**TCDM_07553 (Uncharacterized protein) in Trypanosoma cruzi**

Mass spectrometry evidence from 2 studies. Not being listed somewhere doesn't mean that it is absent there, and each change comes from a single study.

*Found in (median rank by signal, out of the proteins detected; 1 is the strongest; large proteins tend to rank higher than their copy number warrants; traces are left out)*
* cultured cells — rank 1500 of 3400 (2 studies, 980 to 2000)

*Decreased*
* amastigotes vs epimastigotes, in Trypanosoma cruzi Sylvio X10 amastigotes purified from infected H9-C2 cardiomyocyte cultures vs Trypanosoma cruzi Sylvio X10 epimastigotes from axenic culture: 3.7-fold (n=4)
* cell-derived trypomastigotes vs epimastigotes, in Trypanosoma cruzi Sylvio X10 cell culture-derived trypomastigotes from infected H9-C2 cardiomyocyte cultures vs Trypanosoma cruzi Sylvio X10 epimastigotes from axenic culture: 2.8-fold (n=4)